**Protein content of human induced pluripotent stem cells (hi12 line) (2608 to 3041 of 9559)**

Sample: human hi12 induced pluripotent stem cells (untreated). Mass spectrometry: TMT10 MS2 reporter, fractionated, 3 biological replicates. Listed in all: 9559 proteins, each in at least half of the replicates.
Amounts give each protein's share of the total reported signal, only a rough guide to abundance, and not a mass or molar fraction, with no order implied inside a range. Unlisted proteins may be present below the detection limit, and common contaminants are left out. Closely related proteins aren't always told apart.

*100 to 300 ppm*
Alanine--tRNA ligase, mitochondrial (AARS2) [Q5JTZ9]; Palmitoyl-protein thioesterase ABHD10, mitochondrial (ABHD10) [Q9NUJ1]; Tyrosine-protein kinase ABL1 (ABL1) [P00519]; Golgi resident protein GCP60 (ACBD3) [Q9H3P7]; Acetyl-coenzyme A synthetase, cytoplasmic (ACSS2) [Q9NR19]; Acyl-CoA synthetase short-chain family member 3, mitochondrial (ACSS3) [Q9H6R3]; RAC-beta serine/threonine-protein kinase (AKT2) [P31751]; CD166 antigen (ALCAM) [Q13740]; Ankyrin repeat and MYND domain-containing protein 2 (ANKMY2) [Q8IV38]; AP-2 complex subunit alpha-2 (AP2A2) [O94973]; Apoptotic protease-activating factor 1 (APAF1) [O14727]; Rho guanine nucleotide exchange factor 16 (ARHGEF16) [Q5VV41]; Rho guanine nucleotide exchange factor 5 (ARHGEF5) [Q12774].
Actin-related protein 2/3 complex subunit 5-like protein (ARPC5L) [Q9BPX5]; Activating signal cointegrator 1 complex subunit 1 (ASCC1) [Q8N9N2]; Sodium/potassium-transporting ATPase subunit beta-1 (ATP1B1) [P05026]; Plasma membrane calcium-transporting ATPase 1 (ATP2B1) [P20020]; V-type proton ATPase subunit H (ATP6V1H) [Q9UI12]; Breast cancer type 2 susceptibility protein (BRCA2) [P51587]; Transcription factor BTF3 homolog 4 (BTF3L4) [Q96K17]; BUD13 homolog (BUD13) [Q9BRD0]; Voltage-dependent calcium channel subunit alpha-2/delta-1 (CACNA2D1) [P54289]; CaM kinase-like vesicle-associated protein (CAMKV) [Q8NCB2]; Calmodulin-regulated spectrin-associated protein 2 (CAMSAP2) [Q08AD1]; Caspase-6 (CASP6) [P55212]; G2/mitotic-specific cyclin-B1 (CCNB1) [P14635].
CDK5 regulatory subunit-associated protein 2 (CDK5RAP2) [Q96SN8]; Cofilin-2 (CFL2) [Q9Y281]; Rab proteins geranylgeranyltransferase component A 2 (CHML) [P26374]; Chromatin target of PRMT1 protein (CHTOP) [Q9Y3Y2]; Clusterin (CLU) [P10909]; Calponin-1 (CNN1) [P51911]; Conserved oligomeric Golgi complex subunit 6 (COG6) [Q9Y2V7]; Collagen alpha-1(VI) chain (COL6A1) [P12109]; COP9 signalosome complex subunit 5 (COPS5) [Q92905]; Coactosin-like protein (COTL1) [Q14019]; Cleavage and polyadenylation specificity factor subunit 7 (CPSF7) [Q8N684]; Casein kinase II subunit alpha' (CSNK2A2) [P19784]; NADH-cytochrome b5 reductase 2 (CYB5R2) [Q6BCY4].
m7GpppX diphosphatase (DCPS) [Q96C86]; Dynactin subunit 3 (DCTN3) [O75935]; ATP-dependent RNA helicase DDX39A (DDX39A) [O00148]; Dihydroorotate dehydrogenase (quinone), mitochondrial (DHODH) [Q02127]; DnaJ homolog subfamily B member 12 (DNAJB12) [Q9NXW2]; Mitochondrial import inner membrane translocase subunit TIM14 (DNAJC19) [Q96DA6]; DOCK9 [A0A0A0MSY4]; Dipeptidyl peptidase 9 (DPP9) [Q86TI2]; Developmentally-regulated GTP-binding protein 2 (DRG2) [P55039]; Eukaryotic elongation factor 2 kinase (EEF2K) [O00418]; Engulfment and cell motility protein 2 (ELMO2) [Q96JJ3]; Ephrin type-B receptor 4 (EPHB4) [P54760]; General transcription and DNA repair factor IIH helicase subunit XPD (ERCC2) [P18074].
Endoplasmic reticulum metallopeptidase 1 (ERMP1) [Q7Z2K6]; Extended synaptotagmin-2 (ESYT2) [H7BXI1]; RNA-binding protein EWS (EWSR1) [Q01844]; Exosome complex component RRP40 (EXOSC3) [Q9NQT5]; Exosome complex component RRP42 (EXOSC7) [Q15024]; Exostosin-like 3 (EXTL3) [O43909]; Protein FAM50A (FAM50A) [Q14320]; Filamin-binding LIM protein 1 (FBLIM1) [Q8WUP2]; Peptidyl-prolyl cis-trans isomerase FKBP1A (FKBP1A) [P62942]; Formin-binding protein 1 (FNBP1) [Q96RU3]; Protein FRG1 (FRG1) [Q14331]; Protein furry homolog-like (FRYL) [O94915]; Ferritin light chain (FTL) [P02792].
RNA-binding protein FXR2 (FXR2) [P51116]; Glia maturation factor beta (GMFB) [P60983]; Translation factor GUF1, mitochondrial (GUF1) [Q8N442]; Haloacid dehalogenase-like hydrolase domain-containing 5 (HDHD5) [Q9BXW7]; HEAT repeat-containing protein 5A (HEATR5A) [Q86XA9]; Probable E3 ubiquitin-protein ligase HERC1 (HERC1) [Q15751]; 3-hydroxy-3-methylglutaryl-coenzyme A reductase (HMGCR) [P04035]; Protein Hook homolog 2 (HOOK2) [Q96ED9]; Heat shock 70 kDa protein 4L (HSPA4L) [O95757]; Little elongation complex subunit 2 (ICE2) [Q659A1]; Immunoglobulin superfamily member 8 (IGSF8) [Q969P0]; Integrin-linked kinase-associated serine/threonine phosphatase 2C (ILKAP) [Q9H0C8]; Inositol polyphosphate-4-phosphatase type I A (INPP4A) [Q96PE3].
Type II inositol 1,4,5-trisphosphate 5-phosphatase (INPP5B) [P32019]; Integrator complex subunit 4 (INTS4) [Q96HW7]; Integrator complex subunit 7 (INTS7) [Q9NVH2]; Immunity-related GTPase family Q protein (IRGQ) [Q8WZA9]; Pre-mRNA-splicing factor ISY1 homolog (ISY1) [Q9ULR0]; Protein Jade-1 (JADE1) [Q6IE81]; Kelch repeat and BTB domain-containing protein 8 (KBTBD8) [Q8NFY9]; Lysine-specific demethylase 4A (KDM4A) [O75164]; Kinesin-like protein KIF13B (KIF13B) [Q9NQT8]; Protein KTI12 homolog (KTI12) [Q96EK9]; La-related protein 4B (LARP4B) [Q92615]; La-related protein 7 (LARP7) [Q4G0J3]; RNA polymerase-associated protein LEO1 (LEO1) [Q8WVC0].
Lin-28 homolog B (LIN28B) [A0A1B0GVD3]; Lysophosphatidylcholine acyltransferase 1 (LPCAT1) [Q8NF37]; E3 ubiquitin-protein ligase LRSAM1 (LRSAM1) [Q6UWE0]; Dolichyl-diphosphooligosaccharide--protein glycosyltransferase subunit MAGT1 (MAGT1) [Q9H0U3]; Dual specificity mitogen-activated protein kinase kinase 1 (MAP2K1) [Q02750]; Germinal-center associated nuclear protein (MCM3AP) [O60318]; Mediator of RNA polymerase II transcription subunit 14 (MED14) [O60244]; tRNA N(3)-cytidine methyltransferase METTL2B (METTL2B) [Q6P1Q9]; Mitofusin-2 (MFN2) [O95140]; E3 ubiquitin-protein ligase MIB1 (MIB1) [Q86YT6]; [F-actin]-monooxygenase MICAL3 (MICAL3) [Q7RTP6]; MICAL-like protein 1 (MICALL1) [Q8N3F8]; M-phase phosphoprotein 8 (MPHOSPH8) [Q99549].
Large ribosomal subunit protein uL1m (MRPL1) [Q9BYD6]; Large ribosomal subunit protein mL46 (MRPL46) [Q9H2W6]; Small ribosomal subunit protein uS15m (MRPS15) [P82914]; Small ribosomal subunit protein mS26 (MRPS26) [Q9BYN8]; Metastasis-associated protein MTA3 (MTA3) [Q9BTC8]; Phosphatidylinositol-3,5-bisphosphate 3-phosphatase MTMR2 (MTMR2) [Q13614]; Myosin light chain 6B (MYL6B) [P14649]; NEDD4-binding protein 1 (N4BP1) [O75113]; Neurofilament medium polypeptide (NEFM) [P07197]; Negative elongation factor A (NELFA) [Q9H3P2]; Nucleolus and neural progenitor protein (NEPRO) [Q6NW34]; RNA-binding protein Nova-2 (NOVA2) [Q9UNW9]; GTPase NRas (NRAS) [P01111].
Nuclear pore glycoprotein p62 (NUP62) [P37198]; Inositol polyphosphate 5-phosphatase OCRL (OCRL) [Q01968]; Protein OS-9 (OS9) [Q13438]; Palladin (PALLD) [Q8WX93]; Paralemmin-3 (PALM3) [A6NDB9]; Protein mono-ADP-ribosyltransferase PARP14 (PARP14) [Q460N5]; PAS domain-containing serine/threonine-protein kinase (PASK) [Q96RG2]; Pre-B-cell leukemia transcription factor-interacting protein 1 (PBXIP1) [Q96AQ6]; Ethanolamine-phosphate cytidylyltransferase (PCYT2) [Q99447]; Programmed cell death protein 4 (PDCD4) [Q53EL6]; [Pyruvate dehydrogenase (acetyl-transferring)] kinase isozyme 3, mitochondrial (PDK3) [Q15120]; Prefoldin subunit 6 (PFDN6) [O15212]; Profilin (PFN2) [G5E9Q6].
Glycerol-3-phosphate phosphatase (PGP) [A6NDG6]; Phosphorylated adapter RNA export protein (PHAX) [Q9H814]; Phytanoyl-CoA dioxygenase, peroxisomal (PHYH) [O14832]; Peptidyl-prolyl cis-trans isomerase NIMA-interacting 4 (PIN4) [Q9Y237]; Phosphatidylinositol 5-phosphate 4-kinase type-2 gamma (PIP4K2C) [Q8TBX8]; Putative phospholipase B-like 2 (PLBD2) [Q8NHP8]; Protein PML (PML) [P29590]; Polymerase delta-interacting protein 2 (POLDIP2) [Q9Y2S7]; DNA-directed RNA polymerases I, II, and III subunit RPABC1 (POLR2E) [P19388]; Phosphopantothenate--cysteine ligase (PPCS) [Q9HAB8]; Protein phosphatase 1A (PPM1A) [P35813]; Nuclear inhibitor of protein phosphatase 1 (PPP1R8) [Q12972]; Palmitoyl-protein thioesterase 1 (PPT1) [P50897].
Proline-rich protein PRCC (PRCC) [Q92733]; cAMP-dependent protein kinase catalytic subunit alpha (PRKACA) [P17612]; Serine/threonine-protein kinase D2 (PRKD2) [Q9BZL6]; Interferon-inducible double-stranded RNA-dependent protein kinase activator A (PRKRA) [O75569]; Polypyrimidine tract-binding protein 2 (PTBP2) [Q9UKA9]; Tyrosine-protein phosphatase non-receptor type 6 (PTPN6) [P29350]; Dihydropteridine reductase (QDPR) [P09417]; Ras-related protein Rab-3B (RAB3B) [P20337]; Rab5 GDP/GTP exchange factor (RABGEF1) [Q9UJ41]; RAF proto-oncogene serine/threonine-protein kinase (RAF1) [P04049]; Ras-related protein Ral-A (RALA) [P11233]; RalA-binding protein 1 (RALBP1) [Q15311]; RNA-binding protein 5 (RBM5) [P52756].
Mitochondrial Rho GTPase 2 (RHOT2) [Q8IXI1]; Rapamycin-insensitive companion of mTOR (RICTOR) [Q6R327]; Regulator of microtubule dynamics protein 3 (RMDN3) [Q96TC7]; RNA-binding protein with serine-rich domain 1 (RNPS1) [Q15287]; Ribosomal protein eL42-like (RPL36AL) [Q969Q0]; RRP15-like protein (RRP15) [Q9Y3B9]; Protein transport protein Sec61 subunit alpha isoform 1 (SEC61A1) [P61619]; Translocation protein SEC62 (SEC62) [Q99442]; Semaphorin-4C (SEMA4C) [Q9C0C4]; Sentrin-specific protease 6 (SENP6) [Q9GZR1]; Endophilin-B2 (SH3GLB2) [Q9NR46]; Nonsense-mediated mRNA decay factor SMG8 (SMG8) [Q8ND04]; Survival motor neuron protein (SMN1) [Q16637].
Synaptosomal-associated protein 23 (SNAP23) [O00161]; Small nuclear ribonucleoprotein-associated proteins B and B' (SNRPB) [P14678]; Serine/arginine-rich splicing factor 11 (SRSF11) [Q05519]; Signal transducing adapter molecule 2 (STAM2) [O75886]; STAM-binding protein (STAMBP) [O95630]; Serine/threonine-protein kinase 33 (STK33) [Q9BYT3]; SUN domain-containing protein 1 (SUN1) [O94901]; Transcription initiation factor TFIID subunit 1 (TAF1/TAF1L) [P21675]; Trimethylguanosine synthase (TGS1) [Q96RS0]; Threonine synthase-like 1 (THNSL1) [Q8IYQ7]; Thymidine kinase (TK1) [K7ERV3]; Transmembrane emp24 domain-containing protein 7 (TMED7) [Q9Y3B3]; Transmembrane protein 43 (TMEM43) [Q9BTV4].
Gamma-tubulin complex component 3 (TUBGCP3) [Q96CW5]; Ubiquitin-conjugating enzyme E2 S (UBE2S) [Q16763]; Ubiquitin-conjugating enzyme E2 Z (UBE2Z) [Q9H832]; Vacuolar protein sorting-associated protein 16 homolog (VPS16) [Q9H269]; Vacuolar protein sorting-associated protein 41 homolog (VPS41) [P49754]; Vacuolar protein sorting-associated protein 4B (VPS4B) [O75351]; Vacuolar protein sorting-associated protein 8 homolog (VPS8) [Q8N3P4]; Actin nucleation-promoting factor WASL (WASL) [O00401]; WD repeat-containing protein 11 (WDR11) [Q9BZH6]; WD repeat-containing protein 26 (WDR26) [Q9H7D7]; Zinc finger protein 143 (ZNF143) [P52747]; E3 ubiquitin-protein ligase ZNF598 (ZNF598) [Q86UK7]; Protein zwilch homolog (ZWILCH) [Q9H900].

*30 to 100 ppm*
AP2-associated protein kinase 1 (AAK1) [Q2M2I8]; Angio-associated migratory cell protein (AAMP) [Q13685]; Adenosine deaminase (ADA) [P00813]; Ankyrin-2 (ANK2) [Q01484]; Ankyrin repeat and SAM domain-containing protein 1A (ANKS1A) [Q92625]; Anoctamin-10 (ANO10) [Q9NW15]; Anosmin-1 (ANOS1) [P23352]; Methylthioribulose-1-phosphate dehydratase (APIP) [Q96GX9]; Arfaptin-2 (ARFIP2) [P53365]; Rho GTPase-activating protein 21 (ARHGAP21) [Q5T5U3]; Rho guanine nucleotide exchange factor 18 (ARHGEF18) [Q6ZSZ5]; AT-rich interactive domain-containing protein 3A (ARID3A) [Q99856]; E3 ubiquitin-protein ligase ARIH1 (ARIH1) [Q9Y4X5]; ADP-ribosylation factor-like protein 3 (ARL3) [P36405]; Armadillo repeat-containing X-linked protein 1 (ARMCX1) [Q9P291]; Armadillo repeat-containing X-linked protein 3 (ARMCX3) [Q9UH62]; Actin-related protein 2/3 complex subunit 3 (ARPC3) [O15145]; ATPase family AAA domain-containing protein 2 (ATAD2) [Q6PL18]; V-type proton ATPase 116 kDa subunit a 1 (ATP6V0A1) [Q93050]; Aurora kinase B (AURKB) [Q96GD4]; 2-oxoisovalerate dehydrogenase subunit beta, mitochondrial (BCKDHB) [P21953]; B-cell CLL/lymphoma 9-like protein (BCL9L) [Q86UU0]; Baculoviral IAP repeat-containing protein 2 (BIRC2) [Q13490]; Biliverdin reductase A (BLVRA) [P53004]; Bromodomain-containing protein 8 (BRD8) [Q9H0E9]; Bromodomain and WD repeat-containing protein 1 (BRWD1) [Q9NSI6]; Uncharacterized protein C11orf98 (C11orf98) [E9PRG8]; Splicing factor C9orf78 (C9orf78) [Q9NZ63]; CCN family member 1 (CCN1) [O00622].
G2/mitotic-specific cyclin-B2 (CCNB2) [O95067]; Cyclin-K (CCNK) [O75909]; Chromodomain-helicase-DNA-binding protein 6 (CHD6) [Q8TD26]; Charged multivesicular body protein 1a (CHMP1A) [Q9HD42]; Chromosome transmission fidelity protein 18 homolog (CHTF18) [Q8WVB6]; Cold-inducible RNA-binding protein (CIRBP) [Q14011]; Putative lipid scramblase CLPTM1 (CLPTM1) [O96005]; Clathrin light chain A (CLTA) [P09496]; CCR4-NOT transcription complex subunit 9 (CNOT9) [Q92600]; Protein cordon-bleu (COBL) [O75128]; Collagen alpha-1(XIV) chain (COL14A1) [Q05707]; Coronin-2A (CORO2A) [Q92828]; Oxygen-dependent coproporphyrinogen-III oxidase, mitochondrial (CPOX) [P36551]; Cleavage and polyadenylation specificity factor subunit 4 (CPSF4) [O95639]; Probable serine carboxypeptidase CPVL (CPVL) [Q9H3G5]; Adapter molecule crk (CRK) [P46108]; Casein kinase I isoform alpha (CSNK1A1) [P48729]; Cysteine and glycine-rich protein 1 (CSRP1) [P21291]; Cystatin-B (CSTB) [P04080]; Cytoplasmic FMR1-interacting protein 2 (CYFIP2) [Q96F07]; CXXC motif containing zinc binding protein (CZIB) [Q9NWV4]; Dystroglycan 1 (DAG1) [Q14118]; DDB1- and CUL4-associated factor 7 (DCAF7) [P61962]; Deoxycytidine kinase (DCK) [P27707]; ATP-dependent RNA helicase DDX3Y (DDX3Y) [O15523]; Probable ATP-dependent RNA helicase DDX47 (DDX47) [Q9H0S4]; Probable ATP-dependent RNA helicase DDX56 (DDX56) [Q9NY93]; DENN domain-containing protein 4C (DENND4C) [Q5VZ89]; Density-regulated protein (DENR) [O43583].
Deoxyribose-phosphate aldolase (DERA) [Q9Y315]; Diacylglycerol kinase alpha (DGKA) [P23743]; 7-dehydrocholesterol reductase (DHCR7) [Q9UBM7]; Dehydrogenase/reductase SDR family member 7 (DHRS7) [Q9Y394]; Probable ATP-dependent RNA helicase DHX34 (DHX34) [Q14147]; DNA methyltransferase 1-associated protein 1 (DMAP1) [Q9NPF5]; D-aminoacyl-tRNA deacylase 1 (DTD1) [Q8TEA8]; Denticleless protein homolog (DTL) [Q9NZJ0]; Cytoplasmic dynein 2 heavy chain 1 (DYNC2H1) [Q8NCM8]; Ethylmalonyl-CoA decarboxylase (ECHDC1) [Q9NTX5]; Erythroid differentiation-related factor 1 (EDRF1) [Q3B7T1]; Polycomb protein EED (EED) [O75530]; Eukaryotic translation initiation factor 3 subunit K (EIF3K) [Q9UBQ5]; Eukaryotic translation initiation factor 4E transporter (EIF4ENIF1) [Q9NRA8]; Alpha-endosulfine (ENSA) [O43768]; Epidermal growth factor receptor kinase substrate 8-like protein 2 (EPS8L2) [Q9H6S3]; Erlin-1 (ERLIN1) [O75477]; Exonuclease 3'-5' domain-containing protein 2 (EXD2) [Q9NVH0]; Constitutive coactivator of PPAR-gamma-like protein 1 (FAM120A) [Q9NZB2]; Protein FAM76B (FAM76B) [Q5HYJ3]; Protein FAM83D (FAM83D) [Q9H4H8]; Fermitin family homolog 1 (FERMT1) [Q9BQL6]; Ketosamine-3-kinase (FN3KRP) [Q9HA64]; Formin-binding protein 4 (FNBP4) [Q8N3X1]; Polypeptide N-acetylgalactosaminyltransferase 1 (GALNT1) [Q10472]; Glutamine amidotransferase-like class 1 domain-containing protein 3, mitochondrial (GATD3) [P0DPI2]; 1,4-alpha-glucan-branching enzyme (GBE1) [Q04446]; GRIP and coiled-coil domain-containing protein 1 (GCC1) [Q96CN9]; Golgi to ER traffic protein 4 homolog (GET4) [Q7L5D6].
ADP-ribosylation factor-binding protein GGA2 (GGA2) [Q9UJY4]; Guanine nucleotide-binding protein G(s) subunit alpha isoforms XLas (GNAS) [Q5JWF2]; Golgi integral membrane protein 4 (GOLIM4) [O00461]; Golgi reassembly-stacking protein 2 (GORASP2) [Q9H8Y8]; Genetic suppressor element 1 (GSE1) [Q14687]; GTP-binding protein 10 (GTPBP10) [A4D1E9]; Glycogen [starch] synthase, muscle (GYS1) [P13807]; Histone H3.3 (H3-3A/H3-5) [P84243]; Abasic site processing protein HMCES (HMCES) [Q96FZ2]; BLOC-2 complex member HPS3 (HPS3) [Q969F9]; Isocitrate dehydrogenase [NAD] subunit beta, mitochondrial (IDH3B) [O43837]; Phosphatidylinositol 3,4,5-trisphosphate 5-phosphatase 2 (INPPL1) [O15357]; Insulin receptor (INSR) [P06213]; Interferon regulatory factor 2-binding protein 1 (IRF2BP1) [Q8IU81]; Integrin alpha-2 (ITGA2) [P17301]; Intersectin-2 (ITSN2) [Q9NZM3]; Jupiter microtubule associated homolog 1 (JPT1) [Q9UK76]; Histone acetyltransferase KAT7 (KAT7) [O95251]; Katanin p60 ATPase-containing subunit A1 (KATNA1) [O75449]; Lysine-specific demethylase 2A (KDM2A) [Q9Y2K7]; Kinesin-like protein KIF1B (KIF1B) [O60333]; Kinesin-like protein KIF1C (KIF1C) [O43896]; Kinesin-like protein KIF3A (KIF3A) [Q9Y496]; Kelch domain-containing protein 4 (KLHDC4) [Q8TBB5]; Kelch-like protein 7 (KLHL7) [Q8IXQ5]; Small kinetochore-associated protein (KNSTRN) [Q9Y448]; Endoribonuclease LACTB2 (LACTB2) [Q53H82]; Ladinin-1 (LAD1) [O00515]; Leukocyte receptor cluster member 8 (LENG8) [Q96PV6].
Leucine-rich repeat and WD repeat-containing protein 1 (LRWD1) [Q9UFC0]; U6 snRNA-associated Sm-like protein LSm4 (LSM4) [Q9Y4Z0]; Protein LTV1 homolog (LTV1) [Q96GA3]; Acyl-protein thioesterase 1 (LYPLA1) [O75608]; m-AAA protease-interacting protein 1, mitochondrial (MAIP1) [Q8WWC4]; Beta-mannosidase (MANBA) [O00462]; MAP7 domain-containing protein 1 (MAP7D1) [Q3KQU3]; Mitogen-activated protein kinase 1 (MAPK1) [P28482]; N(6)-adenosine-methyltransferase non-catalytic subunit METTL14 (METTL14) [Q9HCE5]; Microfibrillar-associated protein 1 (MFAP1) [P55081]; Melanoma inhibitory activity protein 2 (MIA2) [Q96PC5]; Mortality factor 4-like protein 2 (MORF4L2) [Q15014]; Large ribosomal subunit protein mL62 (MRPL58) [Q14197]; Small ribosomal subunit protein uS2m (MRPS2) [Q9Y399]; MYG1 exonuclease (MYG1) [Q9HB07]; Unconventional myosin-Vc (MYO5C) [Q9NQX4]; Neurobeachin (NBEA) [Q8NFP9]; Nuclear cap-binding protein subunit 3 (NCBP3) [Q53F19]; Cytoplasmic protein NCK2 (NCK2) [O43639]; NADH dehydrogenase [ubiquinone] 1 alpha subcomplex assembly factor 4 (NDUFAF4) [Q9P032]; Negative elongation factor C/D (NELFCD) [Q8IXH7]; NHS-like protein 3 (NHSL3) [Q9P206]; NIF3-like protein 1 (NIF3L1) [Q9GZT8]; Nischarin (NISCH) [Q9Y2I1]; Nitric oxide synthase-interacting protein (NOSIP) [A0A075B6F9]; NPC intracellular cholesterol transporter 1 (NPC1) [O15118]; NEDD8 ultimate buster 1 (NUB1) [Q9Y5A7]; NudC domain-containing protein 3 (NUDCD3) [Q8IVD9]; Nucleoporin Nup37 (NUP37) [Q8NFH4].
ADP-ribose glycohydrolase OARD1 (OARD1) [Q9Y530]; OTU domain-containing protein 7B (OTUD7B) [Q6GQQ9]; Polyadenylate-binding protein-interacting protein 1 (PAIP1) [Q9H074]; Poly(A) polymerase gamma (PAPOLG) [Q9BWT3]; Phosducin-like protein 3 (PDCL3) [Q9H2J4]; Protein pelota homolog (PELO) [Q9BRX2]; Membrane-associated progesterone receptor component 2 (PGRMC2) [O15173]; PHD finger protein 21A (PHF21A) [Q96BD5]; PHD finger-like domain-containing protein 5A (PHF5A) [Q7RTV0]; Pleckstrin homology-like domain family B member 1 (PHLDB1) [Q86UU1]; Phosphatidylinositol-binding clathrin assembly protein (PICALM) [Q13492]; GPI-anchor transamidase component PIGS (PIGS) [Q96S52]; Procollagen-lysine,2-oxoglutarate 5-dioxygenase 2 (PLOD2) [O00469]; Phosphomevalonate kinase (PMVK) [Q15126]; GDP-fucose protein O-fucosyltransferase 1 (POFUT1) [Q9H488]; DNA polymerase beta (POLB) [P06746]; DNA-directed RNA polymerase I subunit RPA34 (POLR1G) [O15446]; DNA-directed RNA polymerase II subunit RPB7 (POLR2G) [P62487]; DNA-directed RNA polymerase III subunit RPC3 (POLR3C) [Q9BUI4]; DNA-directed RNA polymerase III subunit RPC4 (POLR3D) [P05423]; POU domain, class 5, transcription factor 1 (POU5F1/POU5F1B) [Q01860]; RING-type E3 ubiquitin-protein ligase PPIL2 (PPIL2) [Q13356]; Serine/threonine-protein phosphatase 2A 56 kDa regulatory subunit epsilon isoform (PPP2R5E) [Q16537]; Protein regulator of cytokinesis 1 (PRC1) [O43663]; 26S proteasome non-ATPase regulatory subunit 10 (PSMD10) [O75832]; tRNA pseudouridine synthase (PUS1) [G8JLB3]; Partner of Y14 and mago (PYM1) [Q9BRP8]; Transcriptional regulator QRICH1 (QRICH1) [Q2TAL8]; Ral GTPase-activating protein subunit alpha-1 (RALGAPA1) [Q6GYQ0].
Rap1 GTPase-activating protein 2 (RAP1GAP2) [Q684P5]; Probable arginine--tRNA ligase, mitochondrial (RARS2) [Q5T160]; RNA binding protein fox-1 homolog 2 (RBFOX2) [O43251]; RNA-binding protein 47 (RBM47) [A0AV96]; RNA-binding protein with multiple splicing 2 (RBPMS2) [Q6ZRY4]; RAB11-binding protein RELCH (RELCH) [Q9P260]; Roundabout homolog 1 (ROBO1) [Q9Y6N7]; Regulation of nuclear pre-mRNA domain-containing protein 1A (RPRD1A) [Q96P16]; Ribosomal protein eS27-like (RPS27L) [Q71UM5]; Small ribosomal subunit protein uS14 (RPS29) [P62273]; Ras-responsive element-binding protein 1 (RREB1) [Q92766]; Ras suppressor protein 1 (RSU1) [Q15404]; Small COPII coat GTPase SAR1A (SAR1A) [Q9NR31]; Protein transport protein Sec61 subunit alpha isoform 2 (SEC61A2) [Q9H9S3]; Neuronal-specific septin-3 (SEPTIN3) [Q9UH03]; Histone-lysine N-methyltransferase SETD1A (SETD1A) [O15047]; Splicing factor 3A subunit 2 (SF3A2) [Q15428]; 14-3-3 protein sigma (SFN) [P31947]; Adapter SH3BGRL (SH3BGRL) [O75368]; SH3 and multiple ankyrin repeat domains protein 2 (SHANK2) [Q9UPX8]; Sedoheptulokinase (SHPK) [Q9UHJ6]; Paired amphipathic helix protein Sin3b (SIN3B) [O75182]; S-phase kinase-associated protein 1 (SKP1) [P63208]; Mothers against decapentaplegic homolog 4 (SMAD4) [Q13485]; SWI/SNF-related matrix-associated actin-dependent regulator of chromatin subfamily B member 1 (SMARCB1) [Q12824]; Small nuclear ribonucleoprotein E (SNRPE) [P62304]; Sorting nexin-3 (SNX3) [O60493]; Spermatogenesis-associated serine-rich protein 2 (SPATS2) [Q86XZ4]; Protein Spindly (SPDL1) [Q96EA4].
Squalene monooxygenase (SQLE) [Q14534]; SLIT-ROBO Rho GTPase-activating protein 2 (SRGAP2/SRGAP2B) [O75044]; Signal transducer and activator of transcription 2 (STAT2) [P52630]; Syntaxin-binding protein 1 (STXBP1) [P61764]; Sin3 histone deacetylase corepressor complex component SDS3 (SUDS3) [Q9H7L9]; Small ubiquitin-related modifier 1 (SUMO1) [P63165]; Surfeit locus protein 6 (SURF6) [O75683]; TBC1 domain family member 5 (TBC1D5) [Q92609]; Transducin beta-like protein 2 (TBL2) [Q9Y4P3]; Very-long-chain enoyl-CoA reductase (TECR) [Q9NZ01]; THO complex subunit 6 (THOC6) [Q86W42]; Transportin-2 (TNPO2) [O14787]; Thiopurine S-methyltransferase (TPMT) [P51580]; TRAF-type zinc finger domain-containing protein 1 (TRAFD1) [O14545]; Translin (TSN) [Q15631]; Testis-specific Y-encoded-like protein 5 (TSPYL5) [Q86VY4]; Tetratricopeptide repeat protein 4 (TTC4) [O95801]; Ubiquitin-conjugating enzyme E2 T (UBE2T) [Q9NPD8]; Ubiquilin-4 (UBQLN4) [Q9NRR5]; Ubiquitin carboxyl-terminal hydrolase isozyme L5 (UCHL5) [Q9Y5K5]; E3 ubiquitin-protein ligase UHRF2 (UHRF2) [Q96PU4]; Valine--tRNA ligase, mitochondrial (VARS2) [Q5ST30]; Vacuolar protein sorting-associated protein 11 homolog (VPS11) [Q9H270]; Vacuolar protein sorting-associated protein 33A (VPS33A) [Q96AX1]; Vam6/Vps39-like protein (VPS39) [Q96JC1]; Syndetin (VPS50) [Q96JG6]; WW domain-containing adapter protein with coiled-coil (WAC) [Q9BTA9]; WW domain-binding protein 2 (WBP2) [Q969T9]; WD repeat-containing protein 7 (WDR7) [Q9Y4E6].
Serine/threonine-protein kinase WNK3 (WNK3) [Q9BYP7]; DNA repair protein XRCC4 (XRCC4) [Q13426]; Tyrosine--tRNA ligase, mitochondrial (YARS2) [Q9Y2Z4]; Zinc finger CCCH-type with G patch domain-containing protein (ZGPAT) [Q8N5A5]; Zinc finger matrin-type protein 2 (ZMAT2) [Q96NC0]; Zinc finger protein 512 (ZNF512) [Q96ME7]; Zinc-regulated GTPase metalloprotein activator 1A (ZNG1A) [Q9BRT8].